# Caspase-8 (casp8) in Danio rerio [A0A8M2BD46]

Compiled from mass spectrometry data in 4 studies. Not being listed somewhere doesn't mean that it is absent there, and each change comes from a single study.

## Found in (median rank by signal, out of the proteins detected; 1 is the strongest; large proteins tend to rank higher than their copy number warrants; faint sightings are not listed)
  PAC2 cells: no. 3300 of 6400 (1 study)
  liver: no. 3300 of 5200 (1 study)
  sperm: no. 3300 of 4700 (1 study)
  larval trunk: no. 4000 of 6800 (1 study)